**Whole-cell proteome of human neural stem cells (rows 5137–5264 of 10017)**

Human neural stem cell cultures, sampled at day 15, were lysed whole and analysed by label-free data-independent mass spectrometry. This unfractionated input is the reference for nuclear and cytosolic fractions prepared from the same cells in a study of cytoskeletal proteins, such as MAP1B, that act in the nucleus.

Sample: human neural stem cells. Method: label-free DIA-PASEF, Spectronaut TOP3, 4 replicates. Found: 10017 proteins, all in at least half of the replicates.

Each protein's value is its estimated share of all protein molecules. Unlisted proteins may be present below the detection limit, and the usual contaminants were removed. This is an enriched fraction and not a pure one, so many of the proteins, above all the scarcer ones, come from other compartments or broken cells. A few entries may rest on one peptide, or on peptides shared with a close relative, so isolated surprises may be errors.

| Rank | Symbol | Accession | Protein | Share (ppm) | Detected in | Annotated in |
| --- | --- | --- | --- | --- | --- | --- |
| 5137 | PPP4R3B | Q5MIZ7 | Serine/threonine-protein phosphatase 4 regulatory subunit 3B | 26 | 4/4 | cytoplasm and cytoskeleton |
| 5138 | UGGT2 | Q9NYU1 | UDP-glucose:glycoprotein glucosyltransferase 2 | 26 | 4/4 | endoplasmic reticulum |
| 5139 | GSTM1 | P09488 | Glutathione S-transferase Mu 1 | 26 | 4/4 | cytoplasm |
| 5140 | GPM6B | Q13491 | Neuronal membrane glycoprotein M6-b | 26 | 4/4 | cell membrane |
| 5141 | NAGLU | P54802 | Alpha-N-acetylglucosaminidase | 26 | 4/4 | lysosome |
| 5142 | RETSAT | Q6NUM9 | All-trans-retinol 13,14-reductase | 26 | 4/4 | endoplasmic reticulum |
| 5143 | NME3 | Q13232 | Nucleoside diphosphate kinase 3 | 26 | 4/4 | mitochondrion and cytoplasm |
| 5144 | CFAP45 | Q9UL16 | Cilia- and flagella-associated protein 45 | 26 | 4/4 | cytoplasm and cytoskeleton |
| 5145 | APH1A | Q96BI3 | Gamma-secretase subunit APH-1A | 26 | 4/4 | endoplasmic reticulum and Golgi |
| 5146 | HEATR5A | Q86XA9 | HEAT repeat-containing protein 5A | 26 | 4/4 |  |
| 5147 | CEP112 | Q8N8E3 | Centrosomal protein of 112 kDa | 26 | 4/4 | cytoplasm and cytoskeleton |
| 5148 | TDRD3 | Q9H7E2 | Tudor domain-containing protein 3 | 26 | 4/4 | cytoplasm and nucleus |
| 5149 | STK3 | Q13188 | Serine/threonine-protein kinase 3 | 26 | 4/4 | cytoplasm and nucleus |
| 5150 | TCEA2 | Q15560 | Transcription elongation factor A protein 2 | 26 | 4/4 | nucleus |
| 5151 | SLC17A5 | Q9NRA2 | Sialin | 26 | 4/4 | basolateral cell membrane and cytoplasmic vesicle |
| 5152 | TOP3A | Q13472 | DNA topoisomerase 3-alpha | 26 | 4/4 | mitochondrion |
| 5153 | STXBP4 | Q6ZWJ1 | Syntaxin-binding protein 4 | 26 | 4/4 | cytoplasm |
| 5154 | UBE3C | Q15386 | Ubiquitin-protein ligase E3C | 26 | 4/4 |  |
| 5155 | MAN1A2 | O60476 | Mannosyl-oligosaccharide 1,2-alpha-mannosidase IB | 26 | 4/4 | Golgi |
| 5156 | ZBED1 | O96006 | E3 SUMO-protein ligase ZBED1 | 26 | 4/4 | nucleus and pml body |
| 5157 | MAEA | Q7L5Y9 | E3 ubiquitin-protein transferase MAEA | 26 | 4/4 | cytoplasm and nucleus |
| 5158 | TNFAIP8L1 | Q8WVP5 | Tumor necrosis factor alpha-induced protein 8-like protein 1 | 26 | 4/4 | cytoplasm |
| 5159 | TRAPPC5 | Q8IUR0 | Trafficking protein particle complex subunit 5 | 26 | 4/4 | Golgi and endoplasmic reticulum |
| 5160 | DHX8 | Q14562 | ATP-dependent RNA helicase DHX8 | 26 | 4/4 | nucleus |
| 5161 | COA7 | Q96BR5 | Cytochrome c oxidase assembly factor 7 | 26 | 4/4 | mitochondrion |
| 5162 | MAX | P61244 | Protein max | 26 | 4/4 | nucleus and cell projection |
| 5163 | HSPG2 | P98160 | Basement membrane-specific heparan sulfate proteoglycan core protein | 26 | 4/4 | secreted and extracellular space |
| 5164 | TMEM256 | Q8N2U0 | Transmembrane protein 256 | 26 | 4/4 | membrane |
| 5165 | BAP1 | Q92560 | Ubiquitin carboxyl-terminal hydrolase BAP1 | 26 | 4/4 | cytoplasm and nucleus |
| 5166 | HDHD3 | Q9BSH5 | Haloacid dehalogenase-like hydrolase domain-containing protein 3 | 26 | 4/4 |  |
| 5167 | PIBF1 | Q8WXW3 | Progesterone-induced-blocking factor 1 | 26 | 4/4 | cytoplasm and cytoskeleton |
| 5168 | GCC2 | Q8IWJ2 | GRIP and coiled-coil domain-containing protein 2 | 26 | 4/4 | cytoplasm and Golgi |
| 5169 | FBXO21 | O94952 | F-box only protein 21 | 26 | 4/4 |  |
| 5170 | DENND5B | Q6ZUT9 | DENN domain-containing protein 5B | 26 | 4/4 | membrane |
| 5171 | PANX1 | Q96RD7 | Pannexin-1 | 26 | 4/4 | cell membrane and endoplasmic reticulum |
| 5172 | LIX1 | Q8N485 | Protein limb expression 1 homolog | 26 | 4/4 |  |
| 5173 | MAPK7 | Q13164 | Mitogen-activated protein kinase 7 | 26 | 4/4 | cytoplasm and nucleus |
| 5174 | ARRB1 | P49407 | Beta-arrestin-1 | 26 | 4/4 | cytoplasm and nucleus |
| 5175 | IQCE | Q6IPM2 | IQ domain-containing protein E | 26 | 4/4 | cell projection and cilium membrane |
| 5176 | ELFN1 | P0C7U0 | Protein ELFN1 | 26 | 4/4 | membrane and cell projection |
| 5177 | EFHD1 | Q9BUP0 | EF-hand domain-containing protein D1 | 26 | 4/4 | mitochondrion |
| 5178 | CD320 | Q9NPF0 | CD320 antigen | 26 | 4/4 | cell membrane |
| 5179 | TM7SF3 | Q9NS93 | Transmembrane 7 superfamily member 3 | 26 | 4/4 | cell membrane |
| 5180 | SCARA5 | Q6ZMJ2 | Scavenger receptor class A member 5 | 26 | 4/4 | cell membrane |
| 5181 | SESN3 | P58005 | Sestrin-3 | 26 | 4/4 | cytoplasm |
| 5182 | SIKE1 | Q9BRV8 | Suppressor of IKBKE 1 | 26 | 4/4 | cytoplasm |
| 5183 | AGAP1 | Q9UPQ3 | Arf-GAP with GTPase, ANK repeat and PH domain-containing protein 1 | 26 | 4/4 | cytoplasm |
| 5184 | ALDH1A1 | P00352 | Aldehyde dehydrogenase 1A1 | 26 | 4/4 | cytoplasm and cytosol |
| 5185 | LENG8 | Q96PV6 | Leukocyte receptor cluster member 8 | 26 | 4/4 |  |
| 5186 | SLC29A2 | Q14542 | Equilibrative nucleoside transporter 2 | 26 | 4/4 | apical cell membrane and basolateral cell membrane |
| 5187 | FAHD2B | Q6P2I3 | Oxaloacetate tautomerase FAHD2B, mitochondrial | 26 | 4/4 | mitochondrion |
| 5188 | FGFR3 | P22607 | Fibroblast growth factor receptor 3 | 25 | 4/4 | cell membrane and cytoplasmic vesicle |
| 5189 | LMO4 | P61968 | LIM domain transcription factor LMO4 | 25 | 4/4 |  |
| 5190 | PRKACB | P22694 | cAMP-dependent protein kinase catalytic subunit beta | 25 | 4/4 | cytoplasm and cell membrane |
| 5191 | ZNF830 | Q96NB3 | Zinc finger protein 830 | 25 | 4/4 | nucleus and chromosome |
| 5192 | CNTNAP1 | P78357 | Contactin-associated protein 1 | 25 | 4/4 | membrane and cell junction |
| 5193 | ENDOG | Q14249 | Endonuclease G, mitochondrial | 25 | 4/4 | mitochondrion |
| 5194 | TNPO2 | O14787 | Transportin-2 | 25 | 4/4 | cytoplasm and nucleus |
| 5195 | PSEN1 | P49768 | Presenilin-1 | 25 | 4/4 | endoplasmic reticulum and Golgi |
| 5196 | SLC35B1 | P78383 | Solute carrier family 35 member B1 | 25 | 4/4 | endoplasmic reticulum |
| 5197 | ARFGAP3 | Q9NP61 | ADP-ribosylation factor GTPase-activating protein 3 | 25 | 4/4 | cytoplasm and Golgi |
| 5198 | LRCH4 | O75427 | Leucine-rich repeat and calponin homology domain-containing protein 4 | 25 | 4/4 | cell membrane |
| 5199 | TMED3 | Q9Y3Q3 | Transmembrane emp24 domain-containing protein 3 | 25 | 4/4 | endoplasmic reticulum and Golgi |
| 5200 | SCAP | Q12770 | Sterol regulatory element-binding protein cleavage-activating protein | 25 | 4/4 | endoplasmic reticulum and Golgi |
| 5201 | SELENOK | Q9Y6D0 | Selenoprotein K | 25 | 4/4 | endoplasmic reticulum and cell membrane |
| 5202 | SLC25A46 | Q96AG3 | Mitochondrial outer membrane protein SLC25A46 | 25 | 4/4 | mitochondrion |
| 5203 | ATG12 | O94817 | Ubiquitin-like protein ATG12 | 25 | 4/4 | cytoplasm and preautophagosomal structure membrane |
| 5204 | SMIM8 | Q96KF7 | Small integral membrane protein 8 | 25 | 4/4 | membrane |
| 5205 | UXS1 | Q8NBZ7 | UDP-glucuronic acid decarboxylase 1 | 25 | 4/4 | Golgi |
| 5206 | PHKB | Q93100 | Phosphorylase b kinase regulatory subunit beta | 25 | 4/4 | cell membrane |
| 5207 | SLU7 | O95391 | Pre-mRNA-splicing factor SLU7 | 25 | 4/4 | nucleus and cytoplasm |
| 5208 | RABIF | P47224 | Guanine nucleotide exchange factor MSS4 | 25 | 4/4 |  |
| 5209 | OBSL1 | O75147 | Obscurin-like protein 1 | 25 | 4/4 | cytoplasm and cytoskeleton |
| 5210 | GALE | Q14376 | UDP-glucose 4-epimerase | 25 | 4/4 |  |
| 5211 | TFDP2 | Q14188 | Transcription factor Dp-2 | 25 | 4/4 | nucleus |
| 5212 | SPTB | P11277 | Spectrin beta chain, erythrocytic | 25 | 4/4 | cytoplasm and cytoskeleton |
| 5213 | IFT88 | Q13099 | Intraflagellar transport protein 88 homolog | 25 | 4/4 | cytoplasm and cytoskeleton |
| 5214 | SACS | Q9NZJ4 | Sacsin | 25 | 4/4 | cytoplasm |
| 5215 | POP5 | Q969H6 | Ribonuclease P/MRP protein subunit POP5 | 25 | 4/4 | nucleus and nucleolus |
| 5216 | DEPDC1B | Q8WUY9 | DEP domain-containing protein 1B | 25 | 4/4 |  |
| 5217 | BEND3 | Q5T5X7 | BEN domain-containing protein 3 | 25 | 4/4 | nucleus and nucleolus |
| 5218 | NGFR | P08138 | Tumor necrosis factor receptor superfamily member 16 | 25 | 4/4 | cell membrane and cytoplasm |
| 5219 | PLEKHG3 | A1L390 | Pleckstrin homology domain-containing family G member 3 | 25 | 4/4 | cytoplasm and cytoskeleton |
| 5220 | KIF7 | Q2M1P5 | Kinesin-like protein KIF7 | 25 | 4/4 | cell projection and cilium |
| 5221 | HMGCR | P04035 | 3-hydroxy-3-methylglutaryl-coenzyme A reductase | 25 | 4/4 | endoplasmic reticulum and peroxisome |
| 5222 | TBC1D17 | Q9HA65 | TBC1 domain family member 17 | 25 | 4/4 | cytoplasmic vesicle and autophagosome |
| 5223 | NOTCH1 | P46531 | Neurogenic locus notch homolog protein 1 | 25 | 4/4 | cell membrane and late endosome membrane |
| 5224 | HAUS2 | Q9NVX0 | HAUS augmin-like complex subunit 2 | 25 | 4/4 | cytoplasm and cytoskeleton |
| 5225 | SESTD1 | Q86VW0 | SEC14 domain and spectrin repeat-containing protein 1 | 25 | 4/4 |  |
| 5226 | BCKDK | O14874 | Branched-chain alpha-ketoacid dehydrogenase kinase | 25 | 4/4 | mitochondrion |
| 5227 | TSC22D1 | Q15714 | TSC22 domain family protein 1 | 25 | 4/4 | cytoplasm and nucleus |
| 5228 | OXNAD1 | Q96HP4 | Oxidoreductase NAD-binding domain-containing protein 1 | 25 | 4/4 |  |
| 5229 | KDM4B | O94953 | Lysine-specific demethylase 4B | 25 | 4/4 | nucleus |
| 5230 | ZNF346 | Q9UL40 | Zinc finger protein 346 | 25 | 4/4 | nucleus and nucleolus |
| 5231 | MICU2 | Q8IYU8 | Calcium uptake protein 2, mitochondrial | 25 | 4/4 | mitochondrion |
| 5232 | SIK3 | Q9Y2K2 | Serine/threonine-protein kinase SIK3 | 25 | 4/4 | cytoplasm |
| 5233 | KLC4 | Q9NSK0 | Kinesin light chain 4 | 25 | 4/4 | cytoplasm and cytoskeleton |
| 5234 | NEDD4 | P46934 | E3 ubiquitin-protein ligase NEDD4 | 25 | 4/4 | cytoplasm and nucleus |
| 5235 | ATE1 | O95260 | Arginyl-tRNA--protein transferase 1 | 25 | 4/4 | nucleus and cytoplasm |
| 5236 | KIF1A | Q12756 | Kinesin-like protein KIF1A | 25 | 4/4 | cytoplasm and cytoskeleton |
| 5237 | DENND6A | Q8IWF6 | Protein DENND6A | 25 | 4/4 | recycling endosome and cytoplasm |
| 5238 | KSR1 | Q8IVT5 | Kinase suppressor of Ras 1 | 25 | 4/4 | cytoplasm and membrane |
| 5239 | CEND1 | Q8N111 | Cell cycle exit and neuronal differentiation protein 1 | 25 | 4/4 | membrane |
| 5240 | GFER | P55789 | FAD-linked sulfhydryl oxidase ALR | 25 | 4/4 | mitochondrion and cytoplasm |
| 5241 | SELENOF | O60613 | Selenoprotein F | 25 | 4/4 | endoplasmic reticulum |
| 5242 | NOL12 | Q9UGY1 | Nucleolar protein 12 | 25 | 4/4 | nucleus and nucleolus |
| 5243 | MAP4K3 | Q8IVH8 | Mitogen-activated protein kinase kinase kinase kinase 3 | 25 | 4/4 |  |
| 5244 | TRAFD1 | O14545 | TRAF-type zinc finger domain-containing protein 1 | 25 | 4/4 |  |
| 5245 | SH3BGRL3 | Q9H299 | SH3 domain-binding glutamic acid-rich-like protein 3 | 25 | 4/4 | cytoplasm and cytosol |
| 5246 | HS1BP3 | Q53T59 | HCLS1-binding protein 3 | 25 | 4/4 |  |
| 5247 | SMIM12 | Q96EX1 | Small integral membrane protein 12 | 25 | 4/4 | membrane |
| 5248 | MICU1 | Q9BPX6 | Calcium uptake protein 1, mitochondrial | 25 | 4/4 | mitochondrion |
| 5249 | CDC20 | Q12834 | Cell division cycle protein 20 homolog | 25 | 4/4 | cytoplasm and cytoskeleton |
| 5250 | PNPLA8 | Q9NP80 | Calcium-independent phospholipase A2-gamma | 25 | 4/4 | endoplasmic reticulum and mitochondrion |
| 5251 | MAZ | P56270 | Myc-associated zinc finger protein | 25 | 4/4 | nucleus |
| 5252 | FADD | Q13158 | FAS-associated death domain protein | 25 | 4/4 | cytoplasm |
| 5253 | STAM2 | O75886 | Signal transducing adapter molecule 2 | 25 | 4/4 | cytoplasm and early endosome membrane |
| 5254 | STK35 | Q8TDR2 | Serine/threonine-protein kinase 35 | 25 | 4/4 | nucleus and nucleolus |
| 5255 | PGAP2 | Q9UHJ9 | Acyltransferase PGAP2 | 25 | 4/4 | Golgi |
| 5256 | MORC3 | Q14149 | MORC family CW-type zinc finger protein 3 | 25 | 4/4 | nucleus and nucleoplasm |
| 5257 | FBXW8 | Q8N3Y1 | F-box/WD repeat-containing protein 8 | 25 | 4/4 | cytoplasm and perinuclear region |
| 5258 | LRTM1 | Q9HBL6 | Leucine-rich repeat and transmembrane domain-containing protein 1 | 25 | 3/4 | membrane |
| 5259 | FOXO3B | A0A2Z4LIS9 | Forkhead box protein O3B | 25 | 4/4 | cytoplasm and cytosol |
| 5260 | SUMO3 | P55854 | Small ubiquitin-related modifier 3 | 25 | 4/4 | cytoplasm and nucleus |
| 5261 | STK33 | Q9BYT3 | Serine/threonine-protein kinase 33 | 25 | 4/4 | cytoplasm and cytoskeleton |
| 5262 | LRCH3 | Q96II8 | DISP complex protein LRCH3 | 25 | 4/4 | cytoplasm |
| 5263 | MYO1D | O94832 | Unconventional myosin-Id | 25 | 4/4 | cytoplasm and perikaryon |
| 5264 | TMEM179B | Q7Z7N9 | Transmembrane protein 179B | 25 | 4/4 | membrane |